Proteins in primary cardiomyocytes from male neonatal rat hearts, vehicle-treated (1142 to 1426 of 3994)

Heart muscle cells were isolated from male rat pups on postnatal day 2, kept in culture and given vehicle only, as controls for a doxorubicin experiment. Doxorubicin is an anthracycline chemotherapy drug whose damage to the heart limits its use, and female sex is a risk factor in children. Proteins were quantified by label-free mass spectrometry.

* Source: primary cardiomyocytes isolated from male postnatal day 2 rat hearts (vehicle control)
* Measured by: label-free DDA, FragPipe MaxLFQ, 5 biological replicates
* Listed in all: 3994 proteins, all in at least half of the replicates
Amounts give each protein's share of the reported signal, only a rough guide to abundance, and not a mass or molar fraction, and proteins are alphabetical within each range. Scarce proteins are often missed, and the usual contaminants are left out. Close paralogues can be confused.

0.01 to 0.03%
* Acp2 – Lysosomal acid phosphatase [A6HNB5]
* Actg1 – RCG35203 [A6HLC1]
* Acyp1 – Acylphosphatase [A6JE20]
* Acyp2 – Acylphosphatase [A6JQC8]
* Ahsa1 – Activator of 90 kDa heat shock protein ATPase homolog 1 [M0R811]
* Anxa3 – Annexin [A6K668]
* Arf5 – ADP-ribosylation factor [A6IEA6]
* Arl8a – Similar to ADP-ribosylation factor-like 10B (Predicted) [A6ICE2]
* Arpc2 – Arp2/3 complex 34 kDa subunit [A6JVT0]
* Art3 – NAD(P)(+)--arginine ADP-ribosyltransferase [Q6AYJ9]
* Atp6v0d1 – V-type proton ATPase subunit [Q5M7T6]
* Atxn2l_predicted – Ataxin 2-like (Predicted), isoform CRA_a [A6I983]
* Bax – Apoptosis regulator BAX [A6JB34]
* Brd9 – Bromodomain-containing protein 9 [A6JUV9]
* C19h1orf198 – DUF4706 domain-containing protein [A6KJ13]
* C1h11orf58 – Small acidic protein [A6I8D2]
* Cacybp – Calcyclin-binding protein [A6ID58]
* Cand1 – Cullin associated and neddylation disassociated 1 [A6IGW3]
* Capn2 – Calpain-2 catalytic subunit [A6JGL9]
* Cavin4 – Muscle-restricted coiled-coil protein [A6KJE9]
* Cbx5 – Chromobox homolog 5 (Drosophila HP1a) (Predicted), isoform CRA_a [A6KCZ8]
* Ccdc47 – PAT complex subunit CCDC47 [A6HK13]
* Cd151 – Tetraspanin [A6HXZ8]
* Cd47 – Leukocyte surface antigen CD47 [A6IQT9]
* Cdk6 – cyclin-dependent kinase [A6K295]
* Clic5 – Chloride intracellular channel protein [A6JJ16]
* Cnbp – CCHC-type zinc finger nucleic acid binding protein [A6IB26]
* Cnpy3 – Protein canopy homolog 3 [A6JIM4]
* Copa – Coatomer subunit alpha [A6JG21]
* Copb2 – Coatomer subunit beta' [A6I2B6]
* Copg1 – Coatomer subunit gamma [A6IB29]
* Cops2 – COP9 signalosome complex subunit 2 [A6HPX8]
* Cops7a – COP9 (Constitutive photomorphogenic) homolog, subunit 7a (Arabidopsis thaliana) (Predicted) [A6ILN5]
* Copz1 – Coatomer subunit zeta [A6KD05]
* Cpsf6 – Cleavage and polyadenylation specificity factor subunit 6 [A6IGS7]
* Csnk2b – Casein kinase II subunit beta [A6KTU1]
* Ctnnb1 – Catenin (Cadherin associated protein), beta 1, isoform CRA_a [A6I428]
* Ctsc – Dipeptidyl peptidase 1 [A6I5Z1]
* Cyb5b – Cytochrome b5 type B, isoform CRA_a [A6IYZ3]
* Czib – CXXC motif containing zinc binding protein [A6JYT0]
* Dab2 – Disabled homolog 2 (Drosophila), isoform CRA_b [A6KGF1]
* Dad1 – Dolichyl-diphosphooligosaccharide--protein glycosyltransferase subunit DAD1 [A6KGR8]
* Dbt – Dihydrolipoamide acetyltransferase component of pyruvate dehydrogenase complex [F7EMY8]
* Dcun1d1 – DCN1-like protein [A6IHV8]
* Ddb1 – DNA damage-binding protein 1 [A6I047]
* Dhx9 – ATP-dependent RNA helicase A [A6ICV0]
* Dnaja3 – DnaJ homolog subfamily A member 3, mitochondrial [A6K4R9]
* Dusp3 – Dual specificity protein phosphatase [A6HJF7]
* Dync1i2 – Cytoplasmic dynein 1 intermediate chain 2 [A6HM43]
* Dysf – Dysferlin (Predicted), isoform CRA_a [A6IAQ5]
* Eef1e1 – Eukaryotic translation elongation factor 1 epsilon-1 [A0A8I6AE61]
* Eif3b – Eukaryotic translation initiation factor 3 subunit B [A6K1S6]
* Eif3d – Eukaryotic translation initiation factor 3 subunit D [Q6AYK8]
* Eif3e – Eukaryotic translation initiation factor 3 subunit E [A6HRA4]
* Eif3h – Eukaryotic translation initiation factor 3 subunit H [Q6P9U8]
* Eif3l – Eukaryotic translation initiation factor 3 subunit L [A6HSP6]
* Eif4a2 – RNA helicase [A6JS30]
* Emc8 – RCG51127 [A6IZM7]
* Emd – Emd protein [A0A0G2KAZ3]
* Eprs – Glutamyl-tRNA synthetase [A6JGR5]
* Fam136a – Protein FAM136A [A6IAV8]
* Fam50a – Similar to XAP-5 protein (Predicted), isoform CRA_a [A6KRQ9]
* Fat1 – RCG59113 [A6JPS5]
* Fhl3 – Four and a half LIM domains protein 3 [A6IS48]
* Fkbp9 – peptidylprolyl isomerase [A6K119]
* Fth1 – Ferritin [F7F0Q6]
* Ganab_predicted – Neutral alpha-glucosidase AB [A6HZX3]
* Gars1 – Glycine--tRNA ligase [Q5I0G4]
* Gart – Trifunctional purine biosynthetic protein adenosine-3 [A6JLG8]
* Gfm1 – Elongation factor G, mitochondrial [Q07803]
* Gnai2 – Guanine nucleotide-binding protein G(i) subunit alpha-2 [Q45QN1]
* Gpd1 – Glycerol-3-phosphate dehydrogenase [A6KCH1]
* Gpx7 – Glutathione peroxidase [A6JYU9]
* Gpx8 – Glutathione peroxidase [A6I5Q7]
* Grsf1 – G-rich RNA sequence binding factor 1 [A6KKI3]
* Gsdmd – Gasdermin domain containing 1 (Predicted), isoform CRA_a [A6HS22]
* Gstm1 – Glutathione S-transferase [A6HUX0]
* H1-1 – Histone H1.1 [D4A3K5]
* Higd1a – RCG25378 [A6I463]
* Hmox1 – Heme oxygenase [A6JY98]
* Hpcal1 – Hippocalcin-like protein 1 [A6HAV3]
* Hsd17b4 – Peroxisomal multifunctional enzyme type 2 [A6IX04]
* Hspa1b – RCG38211 [A6KTP2]
* Icam1 – Intercellular adhesion molecule 1 [A6JNN2]
* Ikbip – Similar to RIKEN cDNA 1700023M03, isoform CRA_c [A6IFV0]
* Iqgap1 – Ras GTPase-activating-like protein IQGAP1 [A6JCC7]
* Jpt2 – HN1-like protein [A0A059NZV6]
* Kank2 – KN motif and ankyrin repeat domain-containing protein 2 [A6JNU5]
* Lamb1_predicted – Laminin subunit beta-1 [A6HB42]
* Lamtor5 – Ragulator complex protein LAMTOR5 [A6HUT5]
* Lgmn – Legumain [F7EX67]
* Lmnb2 – Similar to Lmnb2 protein (Predicted) [A6K8E0]
* Lmod2 – Leiomodin-2 [M0RDY3]
* Lnpep – Leucyl-cystinyl aminopeptidase [A6KB65]
* LOC120093168 – RCG21081 [A6KDK2]
* LOC246120 – Phospholipase B-like [A6J1J1]
* Lpp – Similar to LIM domain containing preferred translocation partner in lipoma LIM domain-containing preferred translocation partner in lipoma Lipoma-preferred-partner protein [A6JS03]
* Lrrfip2 – Leucine-rich repeat flightless-interacting protein 2 [A6I3J0]
* Lsm3 – U6 snRNA-associated Sm-like protein LSm3 [A6IBA3]
* Ltb4dh – 15-oxoprostaglandin 13-reductase [A6KDV8]
* Macrod1 – LRP16 protein [A6HZN3]
* Mbnl1 – RCG50114, isoform CRA_a [A6JVL8]
* Mprip – Myosin phosphatase Rho-interacting protein [A6HF15]
* Mpst – Sulfurtransferase [A6HSJ8]
* Mrpl41 – RCG45588 [A6JSZ9]
* Mrpl43 – Large ribosomal subunit protein mL43 [A6JHH2]
* Mrps22 – RCG25895 [A6I2B7]
* Mrps23 – Mitochondrial ribosomal protein S23 (Predicted), isoform CRA_b [A6HHX7]
* Msrb3 – Peptide-methionine (R)-S-oxide reductase [A6IGY5]
* Mtch2 – Mitochondrial carrier homolog 2 [A0A0E3DAF7]
* Mtfr1l – Mitochondrial fission regulator [A6IT30]
* Myh3 – RCG34382, isoform CRA_a [A6HFH7]
* Naga – Alpha-galactosidase [A6HT60]
* Nampt – Nicotinamide phosphoribosyltransferase [A6HB68]
* Ncstn – Nicastrin [A6JG19]
* Ndufaf4 – NADH dehydrogenase [ubiquinone] 1 alpha subcomplex assembly factor 4 [A6IIG9]
* Nedd4 – E3 ubiquitin-protein ligase [A6KEM7]
* Nmt1 – Glycylpeptide N-tetradecanoyltransferase [A6HJP2]
* Nptn – Neuroplastin [A6J511]
* Nudt5 – ADP-sugar pyrophosphatase [A6JLY1]
* Nup62 – Nuclear pore glycoprotein p62 [A6JAS7]
* Ostf1 – Osteoclast-stimulating factor 1 [A6I0J9]
* Pabpc4 – Polyadenylate-binding protein [A6IS26]
* Paics – Bifunctional phosphoribosylaminoimidazole carboxylase/phosphoribosylaminoimidazole succinocarboxamide synthetase [A6JCW8]
* Pbxip1 – Pre-B-cell leukemia transcription factor interacting protein 1 [A6J6G5]
* Pcyt1a – choline-phosphate cytidylyltransferase [A6IRR3]
* Pfkm – ATP-dependent 6-phosphofructokinase [A0A0G2JY38]
* Plod2 – procollagen-lysine 5-dioxygenase [A6I244]
* Pnp – Purine nucleoside phosphorylase [P85973]
* Poglut1 – Protein O-glucosyltransferase 1 [G3V9D0]
* Por – NADPH--cytochrome P450 reductase [A6J0C1]
* Ppic – Peptidyl-prolyl cis-trans isomerase [A0A8I5ZN96]
* Ppm1a – Protein phosphatase 1A [A6HC44]
* Ppp2r2a – Serine/threonine-protein phosphatase 2A 55 kDa regulatory subunit B [A6K6P0]
* Ppt1 – Palmitoyl-protein thioesterase 1 [A6IS08]
* Praf2 – PRA1 family protein [A6KP85]
* Prmt1 – type I protein arginine methyltransferase [A6JAU8]
* Psmd3 – 26S proteasome non-ATPase regulatory subunit 3 [F7EYU0]
* Psmd6 – 26S proteasome non-ATPase regulatory subunit 6 [Q6PCT9]
* Ptges2 – Prostaglandin E synthase 2 [A6JU62]
* Ptpa – Serine/threonine-protein phosphatase 2A activator [B2RYQ2]
* Qdpr – Dihydropteridine reductase [A6IJL7]
* Rab10 – small monomeric GTPase [M0R717]
* Rab12 – Ras-related protein Rab-12 [A6KF57]
* Rab2 – RAB2, member RAS oncogene family [A6JFQ0]
* Rab6a – Ras-related protein Rab-6A [A6I6Q2]
* Raph1 – Ras association (RalGDS/AF-6) and pleckstrin homology domains 1 (Predicted), isoform CRA_a [A6IPC9]
* Rars1 – Arginine--tRNA ligase, cytoplasmic [A6HDJ0]
* Rbm39 – RNA-binding protein 39 [Q5BJP4]
* Rbmx – RNA-binding motif protein, X chromosome [Q4V898]
* rCG_24178 – 4a-hydroxytetrahydrobiopterin dehydratase [A6KAP8]
* rCG_30666 – RCG30666, isoform CRA_a [A6ITD9]
* rCG_34297 – Endoplasmic reticulum-Golgi intermediate compartment protein [A6HDE2]
* rCG_36987 – RCG36987 [A6HTS5]
* rCG_42917 – RCG42917 [A6K012]
* rCG_48973 – N-acetylglucosamine-6-sulfatase [A6IGZ7]
* rCG_49429 – RCG49429 [A6J305]
* rCG_56483 – S-adenosylmethionine synthase [A6IAC1]
* rCG_57556 – Swi5-dependent recombination DNA repair protein 1 homolog [A6JHR2]
* rCG_58764 – Small ribosomal subunit protein bS6m [A6JLI5]
* rCG_59206 – RCG59206 [A6KIR3]
* rCG_62637 – RCG62637, isoform CRA_a [A6J6N6]
* rCG_64294 – RCG64294 [A6KBW3]
* Rexo2 – Oligoribonuclease, mitochondrial [A6J495]
* RGD1563257_predicted – Ubiquitin-conjugating enzyme E2 H [A6IEF5]
* Rnf13 – E3 ubiquitin-protein ligase RNF13 [A6JVH0]
* Rock2 – non-specific serine/threonine protein kinase [A6HAT7]
* Rps27l – 40S ribosomal protein S27 [A6KEZ8]
* Rras2 – RCG40097 [F7ESH4]
* Rsn – Restin (Reed-Steinberg cell-expressed intermediate filament-associated protein), isoform CRA_b [A6J139]
* Sar1b – small monomeric GTPase [A6HE76]
* Scamp2 – Secretory carrier-associated membrane protein [A6J4W2]
* Scamp3 – Secretory carrier-associated membrane protein [A6J6C4]
* Sccpdh – Saccharopine dehydrogenase-like oxidoreductase [A6JGF6]
* Sdf2 – Stromal cell derived factor 2 (Predicted), isoform CRA_b [A6HH24]
* Sec62 – Translocation protein SEC62 [A6IHL0]
* Serpinb6a – Serpin B6 [A0A8I6ABJ3]
* Sgca – Sarcoglycan, alpha (Dystrophin-associated glycoprotein) (Predicted), isoform CRA_a [A6HI73]
* Sgcb – Beta-sarcoglycan [A6JD29]
* Sh2b1 – SH2B adapter protein 1 [A6I961]
* Sh3gl1 – Endophilin-A2 [A6KR11]
* Snap23 – Synaptosomal-associated protein [A6HPK2]
* Snrpf – Small nuclear ribonucleoprotein F [A6IFZ1]
* Snx2_predicted – Sorting nexin-2 [A6IX24]
* Srprb – Signal recognition particle receptor subunit beta [A6I2I7]
* Srrm1_predicted – Serine/arginine repetitive matrix protein 1 [A6IT52]
* Ssr3 – Translocon-associated protein subunit gamma [A6J5J5]
* Stam – RCG55706 [A0A0G2K9W6]
* Stk24 – RCG37191, isoform CRA_b [A6HUK1]
* Strap – Serine-threonine kinase receptor-associated protein [A6IMK6]
* Stx4 – Syntaxin-4 [Q08850]
* Synpo – RCG46650 [A6IXC1]
* Sypl1 – Synaptophysin-like 1 [A0A9K3Y7R4]
* Tars1 – threonine--tRNA ligase [A6KJR7]
* Tgfb1i1 – Transforming growth factor beta 1 induced transcript 1, isoform CRA_b [A6I9Z1]
* Thop1 – Thimet oligopeptidase [A6K8C9]
* Timm50 – Mitochondrial import inner membrane translocase subunit TIM50 [A6J9H7]
* Tmem43 – Transmembrane protein 43 [A6IBA1]
* Tmod3 – RCG25684, isoform CRA_a [A0A8I6GJC0]
* Tnks1bp1 – RCG26518 [A6HMT3]
* Tom1l2_predicted – Target of myb1-like 2 (Chicken) (Predicted), isoform CRA_a [A6HF30]
* U2af2 – Splicing factor U2AF subunit [A6KNR7]
* Ube2v2 – Ubiquitin-conjugating enzyme E2 variant 2, isoform CRA_b [A6JSS2]
* Ubl4a – Ubiquitin-like protein 4A [B2GV38]
* Uchl3 – Ubiquitin carboxyl-terminal hydrolase [A6KKZ2]
* Unc45b_predicted – Unc-45 homolog B (C. elegans) (Predicted) [A6HHF5]
* Uqcc2 – Ubiquinol-cytochrome-c reductase complex assembly factor 2 [B5DFN3]
* Urod – Uroporphyrinogen decarboxylase [A0A9K3Y7K6]
* Uso1 – General vesicular transport factor p115 [A6KKA4]
* Vamp2 – Vesicle-associated membrane protein 2, isoform CRA_a [A6HFN5]
* Vamp5 – Vesicle-associated membrane protein 5 [A6IAB5]
* Vbp1 – Prefoldin subunit 3 [A6KU95]
* Vps35 – Vacuolar protein sorting-associated protein 35 [A6KDF0]
* Vti1b – Vesicle transport through interaction with t-SNAREs homolog 1B [A6HCG5]
* Xpnpep1 – Xaa-Pro aminopeptidase 1 [A6JHT6]
* Zbed5 – RCG21454 [A6J0P3]

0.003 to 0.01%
* Actr2 – Actin-related protein 2 [A6JQ13]
* Aip – peptidylprolyl isomerase [A6HYT6]
* Akr7a2 – Aldo-keto reductase family 7, member A2 (Aflatoxin aldehyde reductase), isoform CRA_b [A6ITL3]
* Alcam – CD166 antigen [A6IQS3]
* Aqp1 – Aquaporin-1 [A6K0X8]
* Bag1 – BAG family molecular chaperone regulator 1 [A6IIS9]
* Bid – BH3-interacting domain death agonist [A8ASI9]
* Cacna2d1 – Calcium channel, voltage-dependent, alpha2/delta subunit 1, isoform CRA_c [A6K5F0]
* Chchd6 – MICOS complex subunit Mic25 [D4A7N1]
* Col4a1 – Procollagen, type IV, alpha 1, isoform CRA_a [A6IWQ3]
* Crtap – Similar to Cartilage-associated protein (Predicted), isoform CRA_b [A6I3N2]
* Ctnna2 – Catenin alpha-2 [A6IAF0]
* Dars1 – Aspartate--tRNA ligase, cytoplasmic [A9CMD0]
* Decr1 – 2,4-dienoyl-CoA reductase [(3E)-enoyl-CoA-producing], mitochondrial [A6IIA8]
* Emilin1 – EMILIN-1 [A6HAB2]
* Eng – Endoglin [A0A9K3Y7N3]
* Fabp4 – Fabp4 protein [F7FMV4]
* Ist1 – IST1 homolog [A6IZ30]
* Klc4 – Kinesin light chain [A6JIQ2]
* Kpna4 – Importin subunit alpha [Q56R17]
* Lrpap1 – Alpha-2-macroglobulin receptor-associated protein [A6IK06]
* Lsm4 – U6 snRNA-associated Sm-like protein LSm4 [A6KA13]
* Luc7l3 – Luc7-like protein [A6HI41]
* Mapk1 – Mitogen-activated protein kinase [A6JSN9]
* Mavs – Mitochondrial antiviral-signaling protein [A6HQD4]
* Mlec – Malectin [A6J1W6]
* Mob1a – RCG56001, isoform CRA_a [A6IAL9]
* Mrpl1 – Large ribosomal subunit protein uL1m [B5DER4]
* Mrpl50 – Large ribosomal subunit protein mL50 [A6KJE4]
* Mrps18b – Small ribosomal subunit protein mS40 [A6KT69]
* Mrps31 – Small ribosomal subunit protein mS31 [B0BN56]
* Myzap – Uncharacterized protein LOC363091 [A6KER0]
* Nmral1 – NmrA-like family domain-containing protein 1 [A6K4R5]
* Pcca – Propionyl-CoA carboxylase alpha chain, mitochondrial [A6HUM3]
* Phgdh – D-3-phosphoglycerate dehydrogenase [A6K3D6]
* Pitpna – Phosphatidylinositol transfer protein alpha isoform [A6HGS7]
* Ppp3r1 – Protein phosphatase 3, regulatory subunit B, alpha isoform (Calcineurin B, type I), isoform CRA_a [A6JPY9]
* Psmd8 – 26S proteasome non-ATPase regulatory subunit 8 [A6J9P2]
* Pycr3 – Pyrroline-5-carboxylate reductase 3 [A6HS37]
* rCG_33416 – RCG33416 [A6HK78]
* rCG_49407 – RCG49407 [A6J2G0]
* rCG_60999 – RCG60999, isoform CRA_a [A6JJH0]
* Rpl39 – Large ribosomal subunit protein eL39 [A6JMH4]
* Safb – Scaffold attachment factor B [A6KQX0]
* Sco1 – Similar to SCO cytochrome oxidase deficient homolog 1 (Yeast) (Predicted) [A6HFH6]
* Scpep1 – Carboxypeptidase [A6HHZ2]
* Sdhc – Succinate dehydrogenase cytochrome b560 subunit, mitochondrial [A6JFT8]
* Sec13 – Protein SEC13 homolog [A6IBU1]
* Sec22b – Vesicle-trafficking protein SEC22b [A6K3C5]
* Sgcd – Similar to Delta-sarcoglycan (SG-delta) (35 kDa dystrophin-associated glycoprotein) (35DAG), isoform CRA_a [A6HDT5]
* Snx1 – Sorting nexin-1 [A6J5H5]
* Srsf4 – Similar to Sfrs4 protein (Predicted) [A6ISR1]
* Szrd1 – SUZ RNA-binding domain-containing [A6ITR5]
* Tcea1 – Transcription elongation factor [A6K054]
* Tmed4 – Transmembrane emp24 protein transport domain containing 4 (Predicted), isoform CRA_b [A6IKS4]
* Tom1 – Target of myb1 homolog (Chicken), isoform CRA_a [A6JY95]
* Tomm70a – Translocase of outer mitochondrial membrane 70 homolog A (Yeast), isoform CRA_a [A6IQN4]
* Tpd52 – Tumor protein D52 (Predicted) [A6IH66]
* Tph1 – tryptophan 5-monooxygenase [A6JBC3]
* Tsfm – Elongation factor Ts, mitochondrial [A6HQR3]
* Tsnax – Translin-associated protein X [A6KJ28]
* Txnrd1 – Thioredoxin reductase 1, cytoplasmic [A6IFH6]
* Ubqln4 – Ubiquilin-4 [A6J690]
* Ugdh – UDP-glucose 6-dehydrogenase [A6JDD9]
* Vps29 – Vacuolar protein sorting-associated protein 29 [B2RZ78]
* Vps4a – vesicle-fusing ATPase [A6IYY4]
* Vps4b – vesicle-fusing ATPase [Q4KLL7]
* Wars1 – Tryptophan--tRNA ligase, cytoplasmic [A6KBI0]
* Zranb2 – Zinc finger Ran-binding domain-containing protein 2 [A6HWS3]